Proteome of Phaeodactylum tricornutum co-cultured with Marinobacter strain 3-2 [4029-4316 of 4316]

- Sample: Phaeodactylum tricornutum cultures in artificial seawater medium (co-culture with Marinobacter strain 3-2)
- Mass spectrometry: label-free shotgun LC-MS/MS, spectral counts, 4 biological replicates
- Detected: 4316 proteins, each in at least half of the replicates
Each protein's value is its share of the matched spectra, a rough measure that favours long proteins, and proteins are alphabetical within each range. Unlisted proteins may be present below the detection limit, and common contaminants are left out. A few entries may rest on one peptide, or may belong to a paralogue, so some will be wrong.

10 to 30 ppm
- 2746667892 Ga0206392_0144 hypothetical protein [uncultured Rhodobacteriaceae sp. PT6CLA]
- 2746670096 Ga0206392_2348 ATP-binding cassette subfamily B protein [uncultured Rhodobacteriaceae sp. PT6CLA]
- 2746671060 Ga0206392_3312 hypothetical protein [uncultured Rhodobacteriaceae sp. PT6CLA]
- 2785629114 Ga0264245_0387 methylisocitrate lyase
- 2785629776 Ga0264245_1049 TRAP-type C4-dicarboxylate transport system substrate-binding protein
- 2785630191 Ga0264245_1464 L-leucine ABC transporter ATP-binding protein /L-isoleucine ABC transporter ATP-binding protein /L-valine ABC transporter ATP-binding protein
- 2785630208 Ga0264245_1481 membrane protease FtsH catalytic subunit
- 2785630830 Ga0264245_2103 thiol peroxidase (atypical 2-Cys peroxiredoxin)
- 2785632547 Ga0264245_3820 LSU ribosomal protein L21P
- APC3 Predicted protein {ECO:0000313
- APC8 Predicted protein {ECO:0000313
- ATPASE1-1B P1B, P type ATPase {ECO:0000313
- CBP Calcium binding protein {ECO:0000313
- DEI1 Predicted protein {ECO:0000313
- Phatr3_draftJ509.p1 Predicted protein {ECO:0000313
- Phatr3_draftJ955.p1
- Phatr3_draftJ976.p1
- Phatr3_EG00045.p1
- Phatr3_EG00191.p1
- Phatr3_EG00225.p1
- Phatr3_EG00296.p1
- Phatr3_EG00523.p1
- Phatr3_EG00719.p1
- Phatr3_EG00991.p1
- Phatr3_EG01074.p1
- Phatr3_EG01111.p1
- Phatr3_EG01145.p1
- Phatr3_EG01305.p1
- Phatr3_EG01334.p1
- Phatr3_EG01337.p1
- Phatr3_EG01375.p1
- Phatr3_EG01471.p1
- Phatr3_EG01516.p1
- Phatr3_EG01630.p1
- Phatr3_EG01764.p1
- Phatr3_EG01772.p1
- Phatr3_EG01819.p1
- Phatr3_EG02113.p1
- Phatr3_EG02120.p1 Predicted protein {ECO:0000313
- Phatr3_EG02275.p1 Predicted protein {ECO:0000313
- Phatr3_EG02358.p1 Predicted protein {ECO:0000313
- Phatr3_EG02367.p1 Predicted protein {ECO:0000313
- Phatr3_EG02467.p1 Predicted protein {ECO:0000313
- Phatr3_EG02471.p1 Predicted protein {ECO:0000313
- Phatr3_EG02481.p1 Predicted protein {ECO:0000313
- Phatr3_J10768.p1 Predicted protein {ECO:0000313
- Phatr3_J10800.p1 Predicted protein {ECO:0000313
- Phatr3_J12234.p1 GABAR1 G protein-coupled GABA receptor {ECO:0000313
- Phatr3_J12339.p1
- Phatr3_J13167.p1 Predicted protein {ECO:0000313
- Phatr3_J13526.p1 Predicted protein {ECO:0000313
- Phatr3_J14149.p1 Predicted protein {ECO:0000313
- Phatr3_J14177.p1 Predicted protein {ECO:0000313
- Phatr3_J14887.p1 Predicted protein {ECO:0000313
- Phatr3_J16222.p1 Predicted protein {ECO:0000313
- Phatr3_J16493.p1 Predicted protein {ECO:0000313
- Phatr3_J17300.p1 Lissencephaly-1 homolog {ECO:0000255
- Phatr3_J18027.p1
- Phatr3_J18128.p1 Predicted protein {ECO:0000313
- Phatr3_J19699.p1 1-aminocyclopropane-1-carboxylate synthase {ECO:0000313
- Phatr3_J20026.p1
- Phatr3_J2037.p1 Predicted protein {ECO:0000313
- Phatr3_J22609.p1
- Phatr3_J23472.p1
- Phatr3_J24439.p1 Predicted protein {ECO:0000313
- Phatr3_J29861.p1
- Phatr3_J31982.p1 Predicted protein {ECO:0000313
- Phatr3_J32539.p1 Predicted protein {ECO:0000313
- Phatr3_J32665.p1 Predicted protein {ECO:0000313
- Phatr3_J32883.p1 Predicted protein {ECO:0000313
- Phatr3_J33218.p1 Predicted protein {ECO:0000313
- Phatr3_J33450.p1 Predicted protein {ECO:0000313
- Phatr3_J33633.p1 Predicted protein {ECO:0000313
- Phatr3_J33765.p1 Predicted protein {ECO:0000313
- Phatr3_J34199.p1
- Phatr3_J34225.p1 Predicted protein {ECO:0000313
- Phatr3_J34371.p1 Predicted protein {ECO:0000313
- Phatr3_J34822.p1 Predicted protein {ECO:0000313
- Phatr3_J36197.p1 Predicted protein {ECO:0000313
- Phatr3_J36221.p1 Predicted protein {ECO:0000313
- Phatr3_J37009.p1 Predicted protein {ECO:0000313
- Phatr3_J37181.p1 Predicted protein {ECO:0000313
- Phatr3_J37532.p1 Predicted protein {ECO:0000313
- Phatr3_J37769.p1 Predicted protein {ECO:0000313
- Phatr3_J38655.p1
- Phatr3_J38679.p1 Predicted protein {ECO:0000313
- Phatr3_J39455.p1 Predicted protein {ECO:0000313
- Phatr3_J39474.p1 Gag-pol polyprotein {ECO:0000313
- Phatr3_J40416.p1 Predicted protein {ECO:0000313
- Phatr3_J41894.p1 Predicted protein {ECO:0000313
- Phatr3_J42151.p1 Predicted protein {ECO:0000313
- Phatr3_J42466.p1 Predicted protein {ECO:0000313
- Phatr3_J42672.p1 Predicted protein {ECO:0000313
- Phatr3_J42787.p1 Predicted protein {ECO:0000313
- Phatr3_J4286.p1 Predicted protein {ECO:0000313
- Phatr3_J42882.p1 Predicted protein {ECO:0000313
- Phatr3_J42884.p1 Predicted protein {ECO:0000313
- Phatr3_J43019.p1 Zw10 like protein {ECO:0000313
- Phatr3_J43165.p1 Predicted protein {ECO:0000313
- Phatr3_J43278.p1 Predicted protein {ECO:0000313
- Phatr3_J43298.p1 Predicted protein {ECO:0000313
- Phatr3_J43360.p1 Predicted protein {ECO:0000313
- Phatr3_J43467.p1 Predicted protein {ECO:0000313
- Phatr3_J43575.p1 Predicted protein {ECO:0000313
- Phatr3_J43727.p1 Predicted protein {ECO:0000313
- Phatr3_J43771.p1 Predicted protein {ECO:0000313
- Phatr3_J43924.p1 Predicted protein {ECO:0000313
- Phatr3_J44124.p1 Predicted protein {ECO:0000313
- Phatr3_J44137.p1 Predicted protein {ECO:0000313
- Phatr3_J44141.p1 Predicted protein {ECO:0000313
- Phatr3_J44311.p1 Predicted protein {ECO:0000313
- Phatr3_J44437.p1 Predicted protein {ECO:0000313
- Phatr3_J44790.p1 Predicted protein {ECO:0000313
- Phatr3_J44818.p1
- Phatr3_J44828.p1 Predicted protein {ECO:0000313
- Phatr3_J44886.p1 Predicted protein {ECO:0000313
- Phatr3_J44888.p1 Putative uncharacterized protein {ECO:0000313
- Phatr3_J44997.p1 Predicted protein {ECO:0000313
- Phatr3_J45210.p1 Predicted protein {ECO:0000313
- Phatr3_J45216.p1 Putative uncharacterized protein {ECO:0000313
- Phatr3_J45288.p1 Predicted protein {ECO:0000313
- Phatr3_J45404.p1 Predicted protein {ECO:0000313
- Phatr3_J45789.p1 Predicted protein {ECO:0000313
- Phatr3_J45824.p1 Predicted protein {ECO:0000313
- Phatr3_J45868.p1 Predicted protein {ECO:0000313
- Phatr3_J45895.p1 Predicted protein {ECO:0000313
- Phatr3_J45901.p1 Predicted protein {ECO:0000313
- Phatr3_J45937.p1 Predicted protein {ECO:0000313
- Phatr3_J45969.p1 Predicted protein {ECO:0000313
- Phatr3_J46005.p1 Predicted protein {ECO:0000313
- Phatr3_J46105.p1 Predicted protein {ECO:0000313
- Phatr3_J46123.p1 Palmitoyltransferase {ECO:0000256
- Phatr3_J46182.p1
- Phatr3_J46192.p1 Predicted protein {ECO:0000313
- Phatr3_J47011.p1 Predicted protein {ECO:0000313
- Phatr3_J47015.p1 Predicted protein {ECO:0000313
- Phatr3_J47335.p1
- Phatr3_J47336.p1 Predicted protein {ECO:0000313
- Phatr3_J47665.p1 Predicted protein {ECO:0000313
- Phatr3_J47726.p1 Predicted protein {ECO:0000313
- Phatr3_J47740.p1 Ribosomal protein L34 {ECO:0000256
- Phatr3_J47749.p1
- Phatr3_J47823.p1 Predicted protein {ECO:0000313
- Phatr3_J47845.p1 Predicted protein {ECO:0000313
- Phatr3_J48300.p1 Predicted protein {ECO:0000313
- Phatr3_J48380.p1
- Phatr3_J48634.p1 Predicted protein {ECO:0000313
- Phatr3_J48731.p1
- Phatr3_J48753.p1
- Phatr3_J49171.p1
- Phatr3_J49216.p1 Predicted protein {ECO:0000313
- Phatr3_J49231.p1 Predicted protein {ECO:0000313
- Phatr3_J49346.p1 Predicted protein {ECO:0000313
- Phatr3_J49712.p1 Predicted protein {ECO:0000313
- Phatr3_J50292.p1 Galectin {ECO:0000256
- Phatr3_J50465.p1 Predicted protein {ECO:0000313
- Phatr3_J50503.p1 Predicted protein {ECO:0000313
- Phatr3_J50618.p1 Predicted protein {ECO:0000313
- Phatr3_J51412.p1
- Phatr3_J52248.p1 Alpha mannosidase {ECO:0000313
- Phatr3_J5857.p1 Predicted protein {ECO:0000313
- Phatr3_J6052.p1 Predicted protein {ECO:0000313
- Phatr3_J7934.p1 Predicted protein {ECO:0000313
- Phatr3_J7966.p1 Predicted protein {ECO:0000313
- Phatr3_J8096.p1 Predicted protein {ECO:0000313
- Phatr3_J8860.p1
- Phatr3_J9283.p1 Predicted protein {ECO:0000313
- Phatr3_J9388.p1
- Phatr3_J9476.p1 Predicted protein {ECO:0000313
- rpl34 Large ribosomal subunit protein bL34c from Phaeodactylum tricornutum

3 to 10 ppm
- 2746669311 Ga0206392_1563 TRAP transporter TAXI family solute receptor [uncultured Rhodobacteriaceae sp. PT6CLA]
- 2746670064 Ga0206392_2316 uncharacterized protein (TIGR02231 family) [uncultured Rhodobacteriaceae sp. PT6CLA]
- 2785628747 Ga0264245_0020 bacterioferritin
- 2785628808 Ga0264245_0081 arginine decarboxylase
- 2785629125 Ga0264245_0398 polyisoprenoid-binding protein YceI
- 2785629368 Ga0264245_0641 Na+-transporting NADH:ubiquinone oxidoreductase subunit A
- 2785629382 Ga0264245_0655 glutamate dehydrogenase
- 2785629583 Ga0264245_0856 sulfate adenylyltransferase subunit 1
- 2785629640 Ga0264245_0913 polyisoprenoid-binding protein YceI
- 2785629715 Ga0264245_0988 signal transduction histidine kinase
- 2785629851 Ga0264245_1124 DNA-binding transcriptional LysR family regulator
- 2785630157 Ga0264245_1430 glycolate oxidase FAD binding subunit
- 2785630200 Ga0264245_1473 translation initiation factor 2 (bIF-2)
- 2785630626 Ga0264245_1899 ectoine synthase
- 2785630654 Ga0264245_1927 oligopeptidase A
- 2785630932 Ga0264245_2205 hypothetical protein
- 2785631069 Ga0264245_2342 large subunit ribosomal protein L28
- 2785631149 Ga0264245_2422 uncharacterized iron-regulated protein
- 2785631905 Ga0264245_3178 MinD-like ATPase involved in chromosome partitioning or flagellar assembly
- 2785631916 Ga0264245_3189 adenylate kinase
- 2785631922 Ga0264245_3195 GTP pyrophosphokinase
- 2785631925 Ga0264245_3198 two-component system sensor histidine kinase BarA
- 2785631994 Ga0264245_3267 small-conductance mechanosensitive channel
- 2785632084 Ga0264245_3357 uncharacterized protein DUF721
- 2785632196 Ga0264245_3469 SSU ribosomal protein S1P
- 2785632217 Ga0264245_3490 sulfate transport system substrate-binding protein
- 2785632411 Ga0264245_3684 homodimeric fumarase (class I)
- BGER1 Beta-glucan elicitor receptor {ECO:0000313
- HAD1 3-hydroxyacyl-coenzyme A dehydrogenase {ECO:0000313
- MCM7 Predicted protein {ECO:0000313
- Phatr3_draftJ1500.p1 Predicted protein {ECO:0000313
- Phatr3_EG00115.p1
- Phatr3_EG00308.p1
- Phatr3_EG00378.p1
- Phatr3_EG00556.p1
- Phatr3_EG01067.p1
- Phatr3_EG01099.p1
- Phatr3_EG01268.p1
- Phatr3_EG01336.p1
- Phatr3_EG01533.p1
- Phatr3_EG01585.p1
- Phatr3_EG01702.p1
- Phatr3_EG01847.p1
- Phatr3_EG02233.p1 Predicted protein {ECO:0000313
- Phatr3_EG02259.p1 Predicted protein {ECO:0000313
- Phatr3_EG02461.p1 Predicted protein {ECO:0000313
- Phatr3_EG02574.p1 Predicted protein {ECO:0000313
- Phatr3_EG02631.p1
- Phatr3_J10291.p1 Predicted protein {ECO:0000313
- Phatr3_J10356.p1
- Phatr3_J11559.p1 Nad-dependent epimerase/dehydratase {ECO:0000313
- Phatr3_J14002.p1
- Phatr3_J14143.p1 Predicted protein {ECO:0000313
- Phatr3_J14176.p1 Predicted protein {ECO:0000313
- Phatr3_J15217.p1 Hypotheticalal protein {ECO:0000313
- Phatr3_J17166.p1 Predicted protein {ECO:0000313
- Phatr3_J1764.p1
- Phatr3_J18096.p1 Predicted protein {ECO:0000313
- Phatr3_J20124.p1
- Phatr3_J25184.p1 Predicted protein {ECO:0000313
- Phatr3_J25506.p1
- Phatr3_J28215.p1
- Phatr3_J33876.p1 Predicted protein {ECO:0000313
- Phatr3_J34938.p1 Predicted protein {ECO:0000313
- Phatr3_J37268.p1 Predicted protein {ECO:0000313
- Phatr3_J37723.p1 Predicted protein {ECO:0000313
- Phatr3_J39374.p1 Predicted protein {ECO:0000313
- Phatr3_J41079.p1 Predicted protein {ECO:0000313
- Phatr3_J41167.p1 Predicted protein {ECO:0000313
- Phatr3_J41545.p1 Predicted protein {ECO:0000313
- Phatr3_J4209.p1 Predicted protein {ECO:0000313
- Phatr3_J42874.p1 Predicted protein {ECO:0000313
- Phatr3_J42876.p1
- Phatr3_J43025.p1 Predicted protein {ECO:0000313
- Phatr3_J43043.p1 Predicted protein {ECO:0000313
- Phatr3_J43073.p1 Predicted protein {ECO:0000313
- Phatr3_J43079.p1 Predicted protein {ECO:0000313
- Phatr3_J43208.p1 Predicted protein {ECO:0000313
- Phatr3_J44278.p1 Predicted protein {ECO:0000313
- Phatr3_J44301.p1 Predicted protein {ECO:0000313
- Phatr3_J44344.p1 Predicted protein {ECO:0000313
- Phatr3_J44406.p1
- Phatr3_J44632.p1 Predicted protein {ECO:0000313
- Phatr3_J44836.p1
- Phatr3_J45125.p1 Predicted protein {ECO:0000313
- Phatr3_J45150.p1 Predicted protein {ECO:0000313
- Phatr3_J45195.p1 Predicted protein {ECO:0000313
- Phatr3_J45546.p1
- Phatr3_J45570.p1 Predicted protein {ECO:0000313
- Phatr3_J45743.p1 Predicted protein {ECO:0000313
- Phatr3_J45840.p1 Predicted protein {ECO:0000313
- Phatr3_J45958.p1 Predicted protein {ECO:0000313
- Phatr3_J46028.p1 Predicted protein {ECO:0000313
- Phatr3_J46029.p1 Predicted protein {ECO:0000313
- Phatr3_J46193.p1 Predicted protein {ECO:0000313
- Phatr3_J46199.p1 Predicted protein {ECO:0000313
- Phatr3_J46444.p1 Electron carrier protein {ECO:0000313
- Phatr3_J46475.p1 Predicted protein {ECO:0000313
- Phatr3_J46888.p1 Predicted protein {ECO:0000313
- Phatr3_J49026.p1 Predicted protein {ECO:0000313
- Phatr3_J49069.p1 Predicted protein {ECO:0000313
- Phatr3_J49436.p1 Predicted protein {ECO:0000313
- Phatr3_J49443.p1 Predicted protein {ECO:0000313
- Phatr3_J49520.p1 Predicted protein {ECO:0000313
- Phatr3_J49563.p1 Predicted protein {ECO:0000313
- Phatr3_J49572.p1 Predicted protein {ECO:0000313
- Phatr3_J49890.p1 Predicted protein {ECO:0000313
- Phatr3_J50038.p1 Predicted protein {ECO:0000313
- Phatr3_J50286.p1 Predicted protein {ECO:0000313
- Phatr3_J50491.p1 Predicted protein {ECO:0000313
- Phatr3_J6586.p1 Predicted protein {ECO:0000313
- Phatr3_J7626.p1 Peptidyl-prolyl cis-trans isomerase {ECO:0000256
- Phatr3_J8970.p1 Predicted protein {ECO:0000313
- Phatr3_J9197.p1 Predicted protein {ECO:0000313
- Phatr3_J9386.p1 Predicted protein {ECO:0000313
- Phatr3_J9409.p1 Predicted protein {ECO:0000313
- TRD4
- UBC2 Ubiquitin conjugating enzyme E2 {ECO:0000313